Title: Protein content of control human HEK cells (1 to 391 of 4301)

Control human embryonic kidney (HEK) cells were grown to confluence and then held in serum-free medium for two days before being lysed in SDS buffer. These cells served as the wild-type reference in a study of USP19, an endoplasmic reticulum-anchored deubiquitinase implicated in autophagy and in the unconventional secretion of misfolded and lysosomal proteins.

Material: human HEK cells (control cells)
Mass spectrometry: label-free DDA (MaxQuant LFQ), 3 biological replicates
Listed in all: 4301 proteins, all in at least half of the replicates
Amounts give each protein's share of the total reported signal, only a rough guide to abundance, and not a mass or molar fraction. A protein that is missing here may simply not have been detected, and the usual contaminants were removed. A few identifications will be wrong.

gene	protein	amount (ppm)
ACTB	Actin, cytoplasmic 1	14000
PRDX1	Peroxiredoxin-1	7600
PPIA	Peptidyl-prolyl cis-trans isomerase A	6800
HSPD1	60 kDa heat shock protein, mitochondrial	6700
HSPA1A/HSPA1B	Heat shock 70 kDa protein 1A	6500
HSPA6	Heat shock 70 kDa protein 6	6200
NPM1	Nucleophosmin	6000
EEF1A1/EEF1A1P5	Elongation factor 1-alpha 1	6000
MDH2	Malate dehydrogenase, mitochondrial	5500
GAPDH	Glyceraldehyde-3-phosphate dehydrogenase	5300
ENO1	Alpha-enolase	5200
HSP90AB1	Heat shock protein HSP 90-beta	5200
PHB1	Prohibitin 1	4800
TXN	Thioredoxin	4600
ACTC1/ACTA1	Actin, alpha cardiac muscle 1	4600
MIF	Macrophage migration inhibitory factor	4600
TUBA1B	Tubulin alpha-1B chain	4500
H1-4	Histone H1.4	4500
YWHAE	14-3-3 protein epsilon	4400
SUMO2/SUMO3	Small ubiquitin-related modifier 2	4400
PTMA	Prothymosin alpha	4200
TPI1	Triosephosphate isomerase	4100
HSPE1	10 kDa heat shock protein, mitochondrial	4100
HSPA8	Heat shock cognate 71 kDa protein	4100
ATP5F1B	ATP synthase F(1) complex subunit beta, mitochondrial	4000
EEF2	Elongation factor 2	4000
HSP90AA1	Heat shock protein HSP 90-alpha	3900
TUBB4B	Tubulin beta-4B chain	3900
CKB	Creatine kinase B-type	3800
NME2/NME2P1	Nucleoside diphosphate kinase B	3700
LDHA	L-lactate dehydrogenase A chain	3300
LDHB	L-lactate dehydrogenase B chain	3300
RPSA/RPSA2	Small ribosomal subunit protein uS2	3200
RPLP1	Large ribosomal subunit protein P1	3200
H2BC3/H2BC21/H2BC17/…	Histone H2B type 1-B	3100
SET	Protein SET	3100
HNRNPK	Heterogeneous nuclear ribonucleoprotein K	3000
TUBB	Tubulin beta chain	3000
PTBP1	Polypyrimidine tract-binding protein 1	2900
HNRNPA1/HNRNPA1L3/HNRNPA1L2	Heterogeneous nuclear ribonucleoprotein A1	2900
RAN	GTP-binding nuclear protein Ran	2900
CFL1	Cofilin-1	2800
PFN1	Profilin-1	2800
ALDOA	Fructose-bisphosphate aldolase A	2800
HNRNPA2B1	Heterogeneous nuclear ribonucleoproteins A2/B1	2700
PKM	Pyruvate kinase PKM	2700
GLRX3	Glutaredoxin-3	2700
RPS7	Small ribosomal subunit protein eS7	2700
C1QBP	Complement component 1 Q subcomponent-binding protein, mitochondrial	2600
HNRNPD	Heterogeneous nuclear ribonucleoprotein D0	2500
RPS27A/UBC/UBB	Ubiquitin-ribosomal protein eS31 fusion protein	2500
HSPA9	Stress-70 protein, mitochondrial	2400
ATP5F1A	ATP synthase F(1) complex subunit alpha, mitochondrial	2400
PGK1	Phosphoglycerate kinase 1	2300
RPS5	Small ribosomal subunit protein uS7	2300
EIF4A1	Eukaryotic initiation factor 4A-I	2300
RANBP1	Ran-specific GTPase-activating protein	2300
NCL	Nucleolin	2200
PDIA3	Protein disulfide-isomerase A3	2100
CALR	Calreticulin	2100
RPLP2	Large ribosomal subunit protein P2	2100
PHB2	Prohibitin-2	2100
PGAM1	Phosphoglycerate mutase 1	2100
H2AC18/H2AC11/H2AC14/…	Histone H2A type 2-A	2000
RPL7	Large ribosomal subunit protein uL30	2000
UCHL1	Ubiquitin carboxyl-terminal hydrolase isozyme L1	2000
ANP32B	Acidic leucine-rich nuclear phosphoprotein 32 family member B	2000
SOD1	Superoxide dismutase [Cu-Zn]	2000
PRDX3	Thioredoxin-dependent peroxide reductase, mitochondrial	2000
EEF1G	Elongation factor 1-gamma	2000
HSP90B1	Endoplasmin	2000
MRPL13	Large ribosomal subunit protein uL13m	1900
SLC25A5	ADP/ATP translocase 2	1900
PRDX2	Peroxiredoxin-2	1900
HNRNPU	Heterogeneous nuclear ribonucleoprotein U	1900
HSPA5	Endoplasmic reticulum chaperone BiP	1900
RPS12	Small ribosomal subunit protein eS12	1900
NASP	Nuclear autoantigenic sperm protein	1900
RPL29	Large ribosomal subunit protein eL29	1900
CCT2	T-complex protein 1 subunit beta	1800
RPL18	Large ribosomal subunit protein eL18	1800
GSTP1	Glutathione S-transferase P	1800
VDAC1	Non-selective voltage-gated ion channel VDAC1	1800
PTGES3	Prostaglandin E synthase 3	1700
SLC25A3	Solute carrier family 25 member 3	1700
RPS10	Small ribosomal subunit protein eS10	1700
ANP32A	Acidic leucine-rich nuclear phosphoprotein 32 family member A	1700
GANAB	Neutral alpha-glucosidase AB	1700
UBA1	Ubiquitin-like modifier-activating enzyme 1	1700
RPS8	Small ribosomal subunit protein eS8	1700
AK2	Adenylate kinase 2, mitochondrial	1700
HMGB1/HMGB1P1	High mobility group protein B1	1700
VIM	Vimentin	1600
RPL4	Large ribosomal subunit protein uL4	1600
SDHA	Succinate dehydrogenase [ubiquinone] flavoprotein subunit, mitochondrial	1600
PCBP1	Poly(rC)-binding protein 1	1600
CCT6A	T-complex protein 1 subunit zeta	1600
NONO	Non-POU domain-containing octamer-binding protein	1600
EEF1D	Elongation factor 1-delta	1600
TUBB8	Tubulin beta-8 chain	1600
YWHAZ	14-3-3 protein zeta/delta	1600
POP1	Ribonucleases P/MRP protein subunit POP1	1600
EIF5A/EIF5AL1	Eukaryotic translation initiation factor 5A-1	1500
FASN	Fatty acid synthase	1500
CS	Citrate synthase, mitochondrial	1500
RPL7A	Large ribosomal subunit protein eL8	1500
PCBP2	Poly(rC)-binding protein 2	1500
RPL3	Large ribosomal subunit protein uL3	1500
YWHAQ	14-3-3 protein theta	1500
CALM3/CALM2/CALM1	Calmodulin-3	1500
PGRMC1	Membrane-associated progesterone receptor component 1	1500
ACTR3	Actin-related protein 3	1500
SERBP1	SERPINE1 mRNA-binding protein 1	1500
SRSF3	Serine/arginine-rich splicing factor 3	1500
CCT4	T-complex protein 1 subunit delta	1400
SFPQ	Splicing factor, proline- and glutamine-rich	1400
VDAC2	Non-selective voltage-gated ion channel VDAC2	1400
STIP1	Stress-induced-phosphoprotein 1	1400
RPL12	Large ribosomal subunit protein uL11	1400
CA2	Carbonic anhydrase 2	1400
CANX	Calnexin	1400
ANXA5	Annexin A5	1400
RPL11	Large ribosomal subunit protein uL5	1400
EEF1B2	Elongation factor 1-beta	1400
PPIB	Peptidyl-prolyl cis-trans isomerase B	1400
MDH1	Malate dehydrogenase, cytoplasmic	1400
NME1	Nucleoside diphosphate kinase A	1400
TAGLN2	Transgelin-2	1400
RPL13	Large ribosomal subunit protein eL13	1400
RPL8	Large ribosomal subunit protein uL2	1300
RPS4X	Small ribosomal subunit protein eS4, X isoform	1300
ANXA2/ANXA2P2	Annexin A2	1300
HNRNPH1	Heterogeneous nuclear ribonucleoprotein H	1300
SNRPD1	Small nuclear ribonucleoprotein Sm D1	1300
PA2G4	Proliferation-associated protein 2G4	1300
PRDX6	Peroxiredoxin-6	1300
FABP5	Fatty acid-binding protein 5	1300
DDX39B	Spliceosome RNA helicase DDX39B	1300
RACK1	Small ribosomal subunit protein RACK1	1300
ARF1	ADP-ribosylation factor 1	1300
RPL5	Large ribosomal subunit protein uL18	1300
DNAJC8	DnaJ homolog subfamily C member 8	1300
RPL30	Large ribosomal subunit protein eL30	1300
RPL14	Large ribosomal subunit protein eL14	1300
RPL27A	Large ribosomal subunit protein uL15	1300
RPS14	Small ribosomal subunit protein uS11	1300
KHDRBS1	KH domain-containing, RNA-binding, signal transduction-associated protein 1	1200
CCT7	T-complex protein 1 subunit eta	1200
RPS18	Small ribosomal subunit protein uS13	1200
H1-2	Histone H1.2	1200
RPL15	Large ribosomal subunit protein eL15	1200
CCT3	T-complex protein 1 subunit gamma	1200
RPLP0/RPLP0P6	Large ribosomal subunit protein uL10	1200
RPL26	Large ribosomal subunit protein uL24	1200
GPI	Glucose-6-phosphate isomerase	1200
IPO8	Importin-8	1200
RPL21	Large ribosomal subunit protein eL21	1200
RPS25	Small ribosomal subunit protein eS25	1200
PHGDH	D-3-phosphoglycerate dehydrogenase	1200
SHMT2	Serine hydroxymethyltransferase, mitochondrial	1200
RPL27	Large ribosomal subunit protein eL27	1200
RPL23A	Large ribosomal subunit protein uL23	1200
PRDX4	Peroxiredoxin-4	1200
RPL32	Large ribosomal subunit protein eL32	1200
RPS6	Small ribosomal subunit protein eS6	1200
RPL6	Large ribosomal subunit protein eL6	1200
GOT2	Aspartate aminotransferase, mitochondrial	1200
PDIA6	Protein disulfide-isomerase A6	1200
TRIM28	Transcription intermediary factor 1-beta	1200
RPS3A	Small ribosomal subunit protein eS1	1100
RPL24	Large ribosomal subunit protein eL24	1100
CCT5	T-complex protein 1 subunit epsilon	1100
HNRNPM	Heterogeneous nuclear ribonucleoprotein M	1100
HSP90AB2P	Putative heat shock protein HSP 90-beta 2	1100
PRKCSH	Glucosidase 2 subunit beta	1100
TKT	Transketolase	1100
HINT1	Adenosine 5'-monophosphoramidase HINT1	1100
SNRPD3	Small nuclear ribonucleoprotein Sm D3	1100
YWHAB	14-3-3 protein beta/alpha	1100
ZC3H11A	Zinc finger CCCH domain-containing protein 11A	1100
RPS2	Small ribosomal subunit protein uS5	1100
TMSB10	Thymosin beta-10	1100
XRCC5	X-ray repair cross-complementing protein 5	1100
KPNB1	Importin subunit beta-1	1100
RPS13	Small ribosomal subunit protein uS15	1100
PCNA	Proliferating cell nuclear antigen	1100
RBBP4	Histone-binding protein RBBP4	1100
RPS17	Small ribosomal subunit protein eS17	1100
PAICS	Bifunctional phosphoribosylaminoimidazole carboxylase/phosphoribosylaminoimidazole succinocarboxamide synthetase	1100
RPL10A	Large ribosomal subunit protein uL1	1100
RPL28	Large ribosomal subunit protein eL28	1100
CCT8	T-complex protein 1 subunit theta	1100
RPS21	Small ribosomal subunit protein eS21	1000
RPS23	Small ribosomal subunit protein uS12	1000
SSB	Lupus La protein	1000
HNRNPL	Heterogeneous nuclear ribonucleoprotein L	1000
RPL35	Large ribosomal subunit protein uL29	1000
NACA	Nascent polypeptide-associated complex subunit alpha, muscle-specific form	1000
RPL13A	Large ribosomal subunit protein uL13	1000
RPL22	Large ribosomal subunit protein eL22	1000
TCP1	T-complex protein 1 subunit alpha	1000
RPS19	Small ribosomal subunit protein eS19	1000
PPP2R1A	Serine/threonine-protein phosphatase 2A 65 kDa regulatory subunit A alpha isoform	1000
MARCKS	Myristoylated alanine-rich C-kinase substrate	1000
RPL31	Large ribosomal subunit protein eL31	1000
RPS20	Small ribosomal subunit protein uS10	1000
COX5A	Cytochrome c oxidase subunit 5A, mitochondrial	1000
TUFM	Elongation factor Tu, mitochondrial	990
RPL19	Large ribosomal subunit protein eL19	990
RBBP7	Histone-binding protein RBBP7	980
DLD	Dihydrolipoyl dehydrogenase, mitochondrial	970
SLC25A11	Mitochondrial 2-oxoglutarate/malate carrier protein	970
TPM4	Tropomyosin alpha-4 chain	960
GDI2	Rab GDP dissociation inhibitor beta	960
RPS15	Small ribosomal subunit protein uS19	950
ATP5IF1	ATPase inhibitor, mitochondrial	950
PARK7	Parkinson disease protein 7	950
CSTB	Cystatin-B	940
LMNB1	Lamin-B1	940
FKBP4	Peptidyl-prolyl cis-trans isomerase FKBP4	940
ATP5PO	ATP synthase peripheral stalk subunit OSCP, mitochondrial	920
RPS11	Small ribosomal subunit protein uS17	920
RPS9	Small ribosomal subunit protein uS4	920
GLO1	Lactoylglutathione lyase	920
CLTC	Clathrin heavy chain 1	910
CKMT1A	Creatine kinase U-type, mitochondrial	910
LRRC59	Leucine-rich repeat-containing protein 59	910
P4HB	Protein disulfide-isomerase	910
PEBP1	Phosphatidylethanolamine-binding protein 1	910
UBE2I	SUMO-conjugating enzyme UBC9	900
RPL23	Large ribosomal subunit protein uL14	900
CYCS	Cytochrome c	890
FSCN1	Fascin	880
RPL34	Large ribosomal subunit protein eL34	880
SRSF2	Serine/arginine-rich splicing factor 2	880
HACD3	Very-long-chain (3R)-3-hydroxyacyl-CoA dehydratase 3	870
DDX17	Probable ATP-dependent RNA helicase DDX17	870
VDAC3	Non-selective voltage-gated ion channel VDAC3	870
EIF4H	Eukaryotic translation initiation factor 4H	870
RPL9	Large ribosomal subunit protein uL6	870
XRCC6	X-ray repair cross-complementing protein 6	860
RPS3	Small ribosomal subunit protein uS3	860
SRP14	Signal recognition particle 14 kDa protein	850
ARHGDIA	Rho GDP-dissociation inhibitor 1	850
EZR	Ezrin	840
OAT	Ornithine aminotransferase, mitochondrial	840
SFXN1	Sideroflexin-1	840
TUBA1C	Tubulin alpha-1C chain	830
ILF2	Interleukin enhancer-binding factor 2	830
H4C1	Histone H4	830
IGF2BP1	Insulin-like growth factor 2 mRNA-binding protein 1	820
RPN1	Dolichyl-diphosphooligosaccharide--protein glycosyltransferase subunit 1	820
TMX1	Thioredoxin-related transmembrane protein 1	810
HSPA4	Heat shock 70 kDa protein 4	810
LAMP1	Lysosome-associated membrane glycoprotein 1	800
ECHS1	Enoyl-CoA hydratase, mitochondrial	800
LBR	Delta(14)-sterol reductase LBR	800
CACYBP	Calcyclin-binding protein	800
ATP5F1C	ATP synthase F(1) complex subunit gamma, mitochondrial	790
RPL38	Large ribosomal subunit protein eL38	780
NAP1L1	Nucleosome assembly protein 1-like 1	780
HNRNPAB	Heterogeneous nuclear ribonucleoprotein A/B	780
MATR3	Matrin-3	780
PSMA5	Proteasome subunit alpha type-5	780
FUS	RNA-binding protein FUS	770
TBCA	Tubulin-specific chaperone A	770
RPS16	Small ribosomal subunit protein uS9	770
RPL36	Large ribosomal subunit protein eL36	760
SCP2	Sterol carrier protein 2	760
LRPPRC	Leucine-rich PPR motif-containing protein, mitochondrial	760
RPL37A	Large ribosomal subunit protein eL43	760
SNRPF	Small nuclear ribonucleoprotein F	750
EIF3I	Eukaryotic translation initiation factor 3 subunit I	750
CSE1L	Exportin-2	740
RPL10/RPL10L	Large ribosomal subunit protein uL16	740
ANP32E	Acidic leucine-rich nuclear phosphoprotein 32 family member E	740
PPIF	Peptidyl-prolyl cis-trans isomerase F, mitochondrial	740
PABPC1/PABPC3	Polyadenylate-binding protein 1	740
GART	Trifunctional purine biosynthetic protein adenosine-3	740
HMGB2	High mobility group protein B2	740
ATP5PB	ATP synthase peripheral stalk subunit b, mitochondrial	730
FAU	Ubiquitin-like FUBI-ribosomal protein eS30 fusion protein	730
ATP5PD	ATP synthase peripheral stalk subunit d, mitochondrial	730
HDGF	Hepatoma-derived growth factor	730
AHCY	Adenosylhomocysteinase	720
PPA1	Inorganic pyrophosphatase	720
HNRNPA3	Heterogeneous nuclear ribonucleoprotein A3	720
SSBP1	Single-stranded DNA-binding protein, mitochondrial	720
PPP1CB	Serine/threonine-protein phosphatase PP1-beta catalytic subunit	720
MTHFD1	C-1-tetrahydrofolate synthase, cytoplasmic	710
GATD3	Glutamine amidotransferase-like class 1 domain-containing protein 3, mitochondrial	710
ST13/ST13P5/ST13P4	Hsc70-interacting protein	710
ETFA	Electron transfer flavoprotein subunit alpha, mitochondrial	710
ACAT1	Acetyl-CoA acetyltransferase, mitochondrial	700
YWHAG	14-3-3 protein gamma	700
UBE2N	Ubiquitin-conjugating enzyme E2 N	700
RPL17	Large ribosomal subunit protein uL22	700
RHOA	Transforming protein RhoA	700
EEF1A2	Elongation factor 1-alpha 2	700
ERH	Enhancer of rudimentary homolog	700
NOLC1	Nucleolar and coiled-body phosphoprotein 1	700
PCMT1	Protein-L-isoaspartate(D-aspartate) O-methyltransferase	700
KHSRP	Far upstream element-binding protein 2	700
NAP1L4	Nucleosome assembly protein 1-like 4	690
HDLBP	Vigilin	690
PDHB	Pyruvate dehydrogenase E1 component subunit beta, mitochondrial	690
MRPL12	Large ribosomal subunit protein bL12m	690
ATP5F1D	ATP synthase F(1) complex subunit delta, mitochondrial	680
HADH	Hydroxyacyl-coenzyme A dehydrogenase, mitochondrial	680
SRSF6	Serine/arginine-rich splicing factor 6	680
ACTN4	Alpha-actinin-4	670
SNU13	NHP2-like protein 1	670
RPL36A/RPL36AL	Large ribosomal subunit protein eL42	670
RCN1	Reticulocalbin-1	660
ATP5PF	ATP synthase peripheral stalk subunit F6, mitochondrial	660
NDRG1	Protein NDRG1	660
TMPO	Lamina-associated polypeptide 2, isoform alpha	660
HNRNPF	Heterogeneous nuclear ribonucleoprotein F	660
SRP9	Signal recognition particle 9 kDa protein	650
RAB1A	Ras-related protein Rab-1A	650
SNRPG/SNRPGP15	Small nuclear ribonucleoprotein G	650
PSMA7	Proteasome subunit alpha type-7	650
RPS26/RPS26P11	Small ribosomal subunit protein eS26	650
DDOST	Dolichyl-diphosphooligosaccharide--protein glycosyltransferase 48 kDa subunit	650
CAND1	Cullin-associated NEDD8-dissociated protein 1	650
PSMA6	Proteasome subunit alpha type-6	650
PLS3	Plastin-3	650
PARP1	Poly [ADP-ribose] polymerase 1	650
TPT1	Translationally-controlled tumor protein	640
ALYREF	THO complex subunit 4	640
UQCRC2	Cytochrome b-c1 complex subunit 2, mitochondrial	640
PDHA1	Pyruvate dehydrogenase E1 component subunit alpha, somatic form, mitochondrial	640
DYNLL2	Dynein light chain 2, cytoplasmic	630
PSMB6	Proteasome subunit beta type-6	630
HNRNPC	Heterogeneous nuclear ribonucleoproteins C1/C2	630
AHSA1	Activator of 90 kDa heat shock protein ATPase homolog 1	630
GRPEL1	GrpE protein homolog 1, mitochondrial	630
ATP1A1	Sodium/potassium-transporting ATPase subunit alpha-1	630
AIFM1	Apoptosis-inducing factor 1, mitochondrial	620
GARS1	Glycine--tRNA ligase	620
RAP1B/RAP1BL	Ras-related protein Rap-1b	620
CAP1	Adenylyl cyclase-associated protein 1	610
U2AF1/U2AF1L4	Splicing factor U2AF 35 kDa subunit	610
IMPDH2	Inosine-5'-monophosphate dehydrogenase 2	610
RPS28	Small ribosomal subunit protein eS28	610
RPS15A	Small ribosomal subunit protein uS8	610
CNBP	CCHC-type zinc finger nucleic acid binding protein	610
OLA1	Obg-like ATPase 1	610
DDB1	DNA damage-binding protein 1	610
HSD17B10	3-hydroxyacyl-CoA dehydrogenase type-2	600
ZMPSTE24	CAAX prenyl protease 1 homolog	600
RPN2	Dolichyl-diphosphooligosaccharide--protein glycosyltransferase subunit 2	600
S100A11	Protein S100-A11	600
PDCD6	Programmed cell death protein 6	600
MICAL3	[F-actin]-monooxygenase MICAL3	600
LMNA	Prelamin-A/C	590
HADHA	Trifunctional enzyme subunit alpha, mitochondrial	590
H1-10	Histone H1.10	590
TARDBP	TAR DNA-binding protein 43	590
APRT	Adenine phosphoribosyltransferase	590
PRPF19	Pre-mRNA-processing factor 19	580
ECH1	Delta(3,5)-Delta(2,4)-dienoyl-CoA isomerase, mitochondrial	580
DPY30	Protein dpy-30 homolog	580
LAP3	Cytosol aminopeptidase	580
ATIC	Bifunctional purine biosynthesis protein ATIC	580
VCP	Transitional endoplasmic reticulum ATPase	580
AKR1B1	Aldo-keto reductase family 1 member B1	580
FUBP1	Far upstream element-binding protein 1	570
SNRPE	Small nuclear ribonucleoprotein E	570
CTPS1	CTP synthase 1	570
YARS1	Tyrosine--tRNA ligase, cytoplasmic	570
MYL6	Myosin light polypeptide 6	570
BTF3	Transcription factor BTF3	570
RPS24	Small ribosomal subunit protein eS24	570
CNPY2	Protein canopy homolog 2	560
COX4I1	Cytochrome c oxidase subunit 4 isoform 1, mitochondrial	560
HSD17B12	Very-long-chain 3-oxoacyl-CoA reductase	560
RPL18A	Large ribosomal subunit protein eL20	560
DBI	Acyl-CoA-binding protein	560
DLST	Dihydrolipoyllysine-residue succinyltransferase component of 2-oxoglutarate dehydrogenase complex, mitochondrial	550
AGK	Acylglycerol kinase, mitochondrial	550
TRAP1	Heat shock protein 75 kDa, mitochondrial	550
COMT	Catechol O-methyltransferase	550
KPNA2	Importin subunit alpha-1	550
RAB11B	Ras-related protein Rab-11B	550
ALDH18A1	Delta-1-pyrroline-5-carboxylate synthase	550
EIF1AX/EIF1AY	Eukaryotic translation initiation factor 1A, X-chromosomal	540
TIMM13	Mitochondrial import inner membrane translocase subunit Tim13	540
DDX21	Nucleolar RNA helicase 2	540
SLIRP	SRA stem-loop-interacting RNA-binding protein, mitochondrial	540
ATP1B3	Sodium/potassium-transporting ATPase subunit beta-3	540

The most abundant proteins are the usual cytoskeletal, glycolytic, chaperone, ribosomal and RNA-binding proteins of a proliferating cell line, led by beta-actin, peroxiredoxin-1 and cyclophilin A. The stress-inducible HSP70 forms HSPA1A/HSPA1B and HSPA6 rank unusually high, which may reflect the two days in serum-free medium before harvest.